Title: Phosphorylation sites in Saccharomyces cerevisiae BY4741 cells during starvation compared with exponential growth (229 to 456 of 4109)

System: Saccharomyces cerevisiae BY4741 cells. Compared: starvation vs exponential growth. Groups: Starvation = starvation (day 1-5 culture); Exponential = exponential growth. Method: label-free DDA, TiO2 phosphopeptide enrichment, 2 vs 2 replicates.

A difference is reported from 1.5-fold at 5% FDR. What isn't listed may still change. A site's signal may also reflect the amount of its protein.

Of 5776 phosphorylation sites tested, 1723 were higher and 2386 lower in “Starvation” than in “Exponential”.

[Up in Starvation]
  YLR352W S713 (F-box protein YLR352W) [Q06479] — 28×
  TMT1 S84 (Trans-aconitate 3-methyltransferase) [P32643] — 27×
  GPT2 S651 (Glycerol-3-phosphate O-acyltransferase 2) [P36148] — 27×
  TDA1 S483 (Serine/threonine-protein kinase TDA1) [Q03533] — 27×
  CTR1 S344 (Copper transport protein CTR1) [P49573] — 27×
  BUG1 T57 (Binder of USO1 and GRH1 protein 1) [Q12191] — 27×
  DUF1 S668 (DUB-associated factor 1) [Q99247] — 26×
  TSL1 S192 (Trehalose synthase complex regulatory subunit TSL1) [P38427] — 26×
  PTK2 S775 (Serine/threonine-protein kinase PTK2/STK2) [P47116] — 25×
  VPS13 T1379 (Intermembrane lipid transfer protein VPS13) [Q07878] — 25×
  PFK2 S167 (ATP-dependent 6-phosphofructokinase subunit beta) [P16862] — 25×
  GAL11 S730 (Mediator of RNA polymerase II transcription subunit 15) [P19659] — 25×
  IES1 T535 (Ino eighty subunit 1) [P43579] — 25×
  SER33 S43 (D-3-phosphoglycerate dehydrogenase 2) [P40510] — 25×
  EIS1 T759 (Eisosome protein 1) [Q05050] — 24×
  SCD5 S57 (Protein SCD5) [P34758] — 24×
  SSD1 S325 (Protein SSD1) [P24276] — 24×
  SSB1 S591 (Ribosome-associated molecular chaperone SSB1) [P11484] — 24×
  PAR32 S284 (Protein PAR32) [Q12515] — 24×
  HRK1 S472 (Serine/threonine-protein kinase HRK1) [Q08732] — 24×
  AIM21 S257 (Altered inheritance of mitochondria protein 21) [P40563] — 24×
  PCT1 S19 (Choline-phosphate cytidylyltransferase) [P13259] — 24×
  HAA1 S439 (Transcriptional activator HAA1) [Q12753] — 24×
  GIP2 S194 (GLC7-interacting protein 2) [P40036] — 24×
  DCS1 S65 (m7GpppX diphosphatase) [Q06151] — 24×
  TWF1 S308 (Twinfilin-1) [P53250] — 24×
  PKH2 S8 (Serine/threonine-protein kinase PKH2) [Q12236] — 24×
  ZRC1 S393 (Vacuolar zinc transporter ZRC1) [P20107] — 24×
  GYP5 S107 (GTPase-activating protein GYP5) [Q12344] — 23×
  PTK2 S104 (Serine/threonine-protein kinase PTK2/STK2) [P47116] — 23×
  ZRC1 S397 (Vacuolar zinc transporter ZRC1) [P20107] — 23×
  MLP1 T337 (Protein MLP1) [Q02455] — 23×
  YAT2 S813 (Carnitine O-acetyltransferase YAT2) [P40017] — 23×
  YNL194C S233 (Uncharacterized plasma membrane protein YNL194C) [P40169] — 23×
  YPT1 S174 (GTP-binding protein YPT1) [P01123] — 23×
  PAM1 S732 (Protein PAM1) [P37304] — 23×
  JSN1 S146 (Protein JSN1) [P47135] — 23×
  SEC21 T638 (Coatomer subunit gamma) [P32074] — 22×
  CDC60 T142 (Leucine--tRNA ligase, cytoplasmic) [P26637] — 22×
  COF1 S4 (Cofilin) [Q03048] — 22×
  AKL1 S985 (Serine/threonine-protein kinase AKL1) [P38080] — 22×
  YNL194C T235 (Uncharacterized plasma membrane protein YNL194C) [P40169] — 22×
  VTC2 S490 (Vacuolar transporter chaperone complex subunit 2) [P43585] — 22×
  SKY1 S58 (Serine/threonine-protein kinase SKY1) [Q03656] — 22×
  NPA3 S352 (GPN-loop GTPase 1) [P47122] — 22×
  AKL1 S971 (Serine/threonine-protein kinase AKL1) [P38080] — 22×
  YAT2 S809 (Carnitine O-acetyltransferase YAT2) [P40017] — 22×
  UBX4 S264 (UBX domain-containing protein 4) [P54730] — 22×
  THO1 S48 (Protein THO1) [P40040] — 22×
  YJL016W S23 (Uncharacterized protein YJL016W) [P47072] — 21×
  EDE1 S1187 (EH domain-containing and endocytosis protein 1) [P34216] — 21×
  LSB3 T275 (LAS seventeen-binding protein 3) [P43603] — 21×
  PBP1 S453 (PAB1-binding protein 1) [P53297] — 21×
  PAL1 S195 (Protein PAL1) [Q05518] — 21×
  TSL1 S195 (Trehalose synthase complex regulatory subunit TSL1) [P38427] — 21×
  GYP5 S108 (GTPase-activating protein GYP5) [Q12344] — 21×
  BFR1 S315 (Nuclear segregation protein BFR1) [P38934] — 21×
  SNF1 T210 (Carbon catabolite-derepressing protein kinase) [P06782] — 21×
  BCY1 S68 (cAMP-dependent protein kinase regulatory subunit) [P07278] — 20×
  AIM21 T18 (Altered inheritance of mitochondria protein 21) [P40563] — 20×
  ABP1 T157 (Actin-binding protein) [P15891] — 20×
  AMD1 S105 (AMP deaminase) [P15274] — 20×
  ROM2 S182 (RHO1 GDP-GTP exchange protein 2) [P51862] — 20×
  GTS1 S184 (Protein GTS1) [P40956] — 20×
  DUF1 S767 (DUB-associated factor 1) [Q99247] — 20×
  AKL1 T550 (Serine/threonine-protein kinase AKL1) [P38080] — 20×
  AKL1 T643 (Serine/threonine-protein kinase AKL1) [P38080] — 20×
  PSK1 S255 (Serine/threonine-protein kinase PSK1) [P31374] — 20×
  AMD1 S109 (AMP deaminase) [P15274] — 20×
  EIS1 S710 (Eisosome protein 1) [Q05050] — 20×
  HBT1 S959 (Protein HBT1) [Q07653] — 20×
  HSP12 S73 (12 kDa heat shock protein) [P22943] — 20×
  HBT1 T997 (Protein HBT1) [Q07653] — 20×
  IGD1 S96 (Inhibitor of glycogen debranching 1) [P43598] — 20×
  BUD6 S348 (Bud site selection protein 6) [P41697] — 19×
  SUI3 S92 (Eukaryotic translation initiation factor 2 subunit beta) [P09064] — 19×

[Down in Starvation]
  PSY4 S434 (Serine/threonine-protein phosphatase 4 regulatory subunit 2) [P38193] — 24×
  OPT1 T50 (Oligopeptide transporter 1) [P40897] — 24×
  HNM1 S42 (Choline transporter) [P19807] — 24×
  SEG1 T675 (Eisosome protein SEG1) [Q04279] — 24×
  GLY1 S369 (Low specificity L-threonine aldolase) [P37303] — 24×
  ACE2 S709 (Metallothionein expression activator) [P21192] — 23×
  HNM1 S19 (Choline transporter) [P19807] — 23×
  STB1 T125 (Protein STB1) [P42845] — 23×
  HYP2 S2 (Eukaryotic translation initiation factor 5A-1) [P23301] — 23×
  CDC9 S58 (DNA ligase 1) [P04819] — 23×
  RPN13 S153 (26S proteasome regulatory subunit RPN13) [O13563] — 22×
  SPA2 S883 (Protein SPA2) [P23201] — 22×
  NET1 S1032 (Nucleolar protein NET1) [P47035] — 22×
  AVT1 S115 (Vacuolar amino acid transporter 1) [P47082] — 22×
  BOI1 S86 (BEM1-interacting protein 1) [P38041] — 22×
  CCC1 S49 (Protein CCC1) [P47818] — 21×
  PFF1 S535 and/or S538 (Vacuolar membrane protease) [P38244] — 21×
  HNM1 S545 (Choline transporter) [P19807] — 21×
  TPO1 T69 (Polyamine transporter 1) [Q07824] — 21×
  GIN4 S719 (Serine/threonine-protein kinase GIN4) [Q12263] — 21×
  CDC24 S100 (Cell division control protein 24) [P11433] — 21×
  RPS6B S233 (Small ribosomal subunit protein eS6B) [P0CX38] — 21×
  INN1 S376 (Ingression protein 1) [P53901] — 21×
  NUR1 S474 (Nuclear rim protein 1) [Q12066] — 20×
  YEH2 S73 (Sterol esterase 2) [Q07950] — 20×
  VRP1 S703 (Verprolin) [P37370] — 20×
  SCH9 S726 (Serine/threonine-protein kinase SCH9) [P11792] — 20×
  PDR5 S837 and/or S840 (Pleiotropic ABC efflux transporter of multiple drugs) [P33302] — 20×
  LEU1 S495 (3-isopropylmalate dehydratase) [P07264] — 20×
  HIP1 S67 (Histidine permease) [P06775] — 20×
  HSL1 S685 (Probable serine/threonine-protein kinase HSL1) [P34244] — 19×
  AVT4 S100 (Vacuolar amino acid transporter 4) [P50944] — 19×
  DIP5 S13 (Dicarboxylic amino acid permease) [P53388] — 19×
  SEC16 S762 (COPII coat assembly protein SEC16) [P48415] — 19×
  KIN2 S24 (Serine/threonine-protein kinase KIN2) [P13186] — 19×
  ORM1 S32 (Protein ORM1) [P53224] — 19×
  PHO4 S114 and/or S128 (Phosphate system positive regulatory protein PHO4) [P07270] — 19×
  KEL1 T18 (Kelch repeat-containing protein 1) [P38853] — 19×
  COG4 S352 (Conserved oligomeric Golgi complex subunit 4) [Q06096] — 19×
  BUD4 S91 (Bud site selection protein 4) [P47136] — 19×
  VTC2 S193 (Vacuolar transporter chaperone complex subunit 2) [P43585] — 19×
  MKS1 S239 (Negative regulator of RAS-cAMP pathway) [P34072] — 18×
  NVJ2 S676 (Nucleus-vacuole junction protein 2) [Q06833] — 18×
  UTP14 S500 (U3 small nucleolar RNA-associated protein 14) [Q04500] — 18×
  ACF4 S62 (Assembly-complementing factor 4) [P47129] — 18×
  SDA1 S278 (Protein SDA1) [P53313] — 18×
  MUK1 S245 (Protein MUK1) [Q02866] — 18×
  PAL1 S14 (Protein PAL1) [Q05518] — 18×
  CCR4 S278 (CCR4-Not complex 3'-5'-exoribonuclease subunit Ccr4) [P31384] — 18×
  VRP1 S720 (Verprolin) [P37370] — 18×
  BEM2 S1054 (GTPase-activating protein BEM2/IPL2) [P39960] — 17×
  KSP1 S1014 (Serine/threonine-protein kinase KSP1) [P38691] — 17×
  SHE3 S394 (SWI5-dependent HO expression protein 3) [P38272] — 17×
  TOD6 S314 (Transcriptional regulatory protein TOD6) [P34219] — 17×
  HIP1 S66 (Histidine permease) [P06775] — 17×
  RCN2 T189 (Regulator of calcineurin 2) [Q12044] — 17×
  OPT1 T48 (Oligopeptide transporter 1) [P40897] — 17×
  SKG3 S694 (Protein SKG3) [Q06315] — 17×
  SHS1 S416 (Seventh homolog of septin 1) [Q07657] — 17×
  TPO1 T89 and/or S91 (Polyamine transporter 1) [Q07824] — 17×
  TOS7 S232 (Uncharacterized membrane protein TOS7) [Q08157] — 17×
  SLI15 S118 and/or T120 (Inner centromere protein SLI15) [P38283] — 16×
  PHO4 S152 (Phosphate system positive regulatory protein PHO4) [P07270] — 16×
  TPO4 T606 (Polyamine transporter 4) [Q12256] — 16×
  CHO1 S50 (CDP-diacylglycerol--serine O-phosphatidyltransferase) [P08456] — 16×
  ROM2 S223 (RHO1 GDP-GTP exchange protein 2) [P51862] — 16×
  TEC1 S86 (Ty transcription activator TEC1) [P18412] — 16×
  ELM1 S581 (Serine/threonine-protein kinase ELM1) [P32801] — 16×
  SPA2 S979 (Protein SPA2) [P23201] — 16×
  RNR1 S887 (Ribonucleoside-diphosphate reductase large chain 1) [P21524] — 16×
  ASK1 S156 (DASH complex subunit ASK1) [P35734] — 16×
  GIN4 S930 (Serine/threonine-protein kinase GIN4) [Q12263] — 16×
  MCM10 S66 (Minichromosome maintenance protein 10) [P32354] — 16×
  STE12 S400 (Protein STE12) [P13574] — 16×
  SKG1 T273 (Suppressor of lethality of KEX2 GAS1 double null mutant protein 1) [P36169] — 16×
  SAC7 S16 (GTPase-activating protein SAC7) [P17121] — 15×

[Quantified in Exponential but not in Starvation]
  RGA1 S445 (Rho-type GTPase-activating protein 1) [P39083] — 2/2 replicates
  NET1 S447 (Nucleolar protein NET1) [P47035] — 2/2 replicates
  IML1 S680 (Vacuolar membrane-associated protein IML1) [P47170] — 2/2 replicates
  STB1 S89 (Protein STB1) [P42845] — 2/2 replicates
  TY1B-NL1 T962 (Transposon Ty1-NL1 Gag-Pol polyprotein) [Q12112] — 2/2 replicates
  MMP1 S20 (S-methylmethionine permease 1) [Q12372] — 2/2 replicates
  KAR3 S21 (Kinesin-like protein KAR3) [P17119] — 2/2 replicates
  SKG3 S10 (Protein SKG3) [Q06315] — 2/2 replicates
  RLF2 S94 (Chromatin assembly factor 1 subunit A) [Q12495] — 2/2 replicates
  BOI1 S405 (BEM1-interacting protein 1) [P38041] — 2/2 replicates
  BNI1 S1889 (Protein BNI1) [P41832] — 2/2 replicates
  GDS1 S382 (Protein GDS1) [P41913] — 2/2 replicates
  KAR3 T19 (Kinesin-like protein KAR3) [P17119] — 2/2 replicates
  RSC1 S206 (Chromatin structure-remodeling complex subunit RSC1) [P53236] — 2/2 replicates
  SEC7 S215 (ADP-ribosylation factor guanine nucleotide-exchange factor SEC7) [P11075] — 2/2 replicates
  BNI1 S261 (Protein BNI1) [P41832] — 2/2 replicates
  SEC16 S44 (COPII coat assembly protein SEC16) [P48415] — 2/2 replicates
  ALK1 S351 (Serine/threonine-protein kinase Haspin homolog ALK1) [P43633] — 2/2 replicates
  SAC7 S99 (GTPase-activating protein SAC7) [P17121] — 2/2 replicates
  MSB2 S1287 (Signaling mucin MSB2) [P32334] — 2/2 replicates
  CYK3 S118 (Cytokinesis protein 3) [Q07533] — 2/2 replicates
  PAM1 S487 (Protein PAM1) [P37304] — 2/2 replicates
  NET1 S1056 (Nucleolar protein NET1) [P47035] — 2/2 replicates
  RAS1 T201 (Ras-like protein 1) [P01119] — 2/2 replicates
  ESC1 S1364 (Silent chromatin protein ESC1) [Q03661] — 2/2 replicates
  NRT1 T593 (Nicotinamide riboside transporter 1) [Q08485] — 2/2 replicates
  MSH6 S102 (DNA mismatch repair protein MSH6) [Q03834] — 2/2 replicates
  MLF3 S297 (Protein MLF3) [P32047] — 2/2 replicates
  YPK3 S519 (Serine/threonine-protein kinase YPK3) [P38070] — 2/2 replicates
  SLK19 T265 (Kinetochore protein SLK19) [Q08581] — 2/2 replicates
  BEM2 T1049 (GTPase-activating protein BEM2/IPL2) [P39960] — 2/2 replicates
  SNQ2 T1153 (Protein SNQ2) [P32568] — 2/2 replicates
  RSA3 S7 (Ribosome assembly protein 3) [Q05942] — 2/2 replicates
  BEM1 S72 (Bud emergence protein 1) [P29366] — 2/2 replicates
  PHO84 T317 (Inorganic phosphate transporter PHO84) [P25297] — 2/2 replicates
  YTA7 S241 (ATPase histone chaperone YTA7) [P40340] — 2/2 replicates
  KEL1 S503 (Kelch repeat-containing protein 1) [P38853] — 2/2 replicates
  ESC1 T1360 (Silent chromatin protein ESC1) [Q03661] — 2/2 replicates
  YOL036W T353 (Uncharacterized protein YOL036W) [Q08206] — 2/2 replicates
  YPK3 S90 (Serine/threonine-protein kinase YPK3) [P38070] — 2/2 replicates
  ALK1 S354 (Serine/threonine-protein kinase Haspin homolog ALK1) [P43633] — 2/2 replicates
  AKR1 S45 (Palmitoyltransferase AKR1) [P39010] — 2/2 replicates
  RRP1 S263 and/or S267 (Ribosomal RNA-processing protein 1) [P35178] — 2/2 replicates
  MSA2 S157 (Putative transcriptional activator MSA2) [P36157] — 2/2 replicates
  SPA2 S958 (Protein SPA2) [P23201] — 2/2 replicates
  SEC31 S980 (Protein transport protein SEC31) [P38968] — 2/2 replicates
  SSK1 T693 (Osmolarity two-component system protein SSK1) [Q07084] — 2/2 replicates
  ASM4 S464 (Nucleoporin ASM4) [Q05166] — 2/2 replicates
  SWI4 T20 (Regulatory protein SWI4) [P25302] — 2/2 replicates
  YLR407W S70 (Uncharacterized protein YLR407W) [Q06070] — 2/2 replicates
  DNF2 S403 (Phospholipid-transporting ATPase DNF2) [Q12675] — 2/2 replicates
  PHO84 S321 (Inorganic phosphate transporter PHO84) [P25297] — 2/2 replicates
  KSP1 S815 (Serine/threonine-protein kinase KSP1) [P38691] — 2/2 replicates
  PTR2 S45 (Peptide transporter PTR2) [P32901] — 2/2 replicates
  MSA2 S147 (Putative transcriptional activator MSA2) [P36157] — 2/2 replicates
  UBP13 S353 (Ubiquitin carboxyl-terminal hydrolase 13) [P38187] — 2/2 replicates
  DOT6 S563 (Transcriptional regulatory protein DOT6) [P40059] — 2/2 replicates
  MSN2 S201 (Zinc finger protein MSN2) [P33748] — 2/2 replicates
  AKR1 S42 (Palmitoyltransferase AKR1) [P39010] — 2/2 replicates
  BUD6 S327 (Bud site selection protein 6) [P41697] — 2/2 replicates
  MLF3 S293 (Protein MLF3) [P32047] — 2/2 replicates
  RPL24A T83 (Large ribosomal subunit protein eL24A) [P04449] — 2/2 replicates
  TOD6 S341 (Transcriptional regulatory protein TOD6) [P34219] — 2/2 replicates
  HCM1 T486 and/or S496 (Forkhead transcription factor HCM1) [P25364] — 2/2 replicates
  UBP2 S917 (Ubiquitin carboxyl-terminal hydrolase 2) [Q01476] — 2/2 replicates
  STB1 S72 (Protein STB1) [P42845] — 2/2 replicates
  STB3 T340 (Protein STB3) [Q12427] — 2/2 replicates
  VBA4 S189 (Vacuolar basic amino acid transporter 4) [Q04602] — 2/2 replicates
  ATR1 S5 (Aminotriazole resistance protein) [P13090] — 2/2 replicates
  OXP1 S1003 (5-oxoprolinase) [P28273] — 2/2 replicates
  SLK19 S216 (Kinetochore protein SLK19) [Q08581] — 2/2 replicates
  YOX1 S344 (Homeobox protein YOX1) [P34161] — 2/2 replicates
  AVT3 S119 (Vacuolar amino acid transporter 3) [P36062] — 2/2 replicates
  FKH2 S833 (Fork head protein homolog 2) [P41813] — 2/2 replicates
  ALY2 S162 (Arrestin-related trafficking adapter 3) [P47029] — 2/2 replicates
  HCM1 S453 (Forkhead transcription factor HCM1) [P25364] — 2/2 replicates